# glnD Bifunctional uridylyltransferase/uridylyl-removing enzyme, Streptomyces coelicolor

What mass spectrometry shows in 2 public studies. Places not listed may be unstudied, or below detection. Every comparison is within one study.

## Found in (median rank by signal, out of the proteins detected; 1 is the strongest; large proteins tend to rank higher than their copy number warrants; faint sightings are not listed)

cultured cells	no. 600 of 1900 (2 studies, 480 to 710)

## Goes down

Streptomyces coelicolor colonies grown on SFM agar | strain 2H1I vs wild type | 11-fold (n=3)
Streptomyces coelicolor colonies grown on SFM agar | strain 9H1A vs wild type | 11-fold (n=3)